== HEL-S-74, Lactoylglutathione lyase, Homo sapiens ==

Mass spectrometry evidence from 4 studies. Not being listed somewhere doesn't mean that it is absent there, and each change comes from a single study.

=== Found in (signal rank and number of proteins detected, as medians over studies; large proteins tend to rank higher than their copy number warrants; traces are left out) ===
* HMC3 cells | no. 370 of 8200 (1 study)
* T2 cells | no. 590 of 4700 (1 study)
* craniopharyngioma | no. 2300 of 5300 (1 study)

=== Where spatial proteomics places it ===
* cytosol | HEK293 cells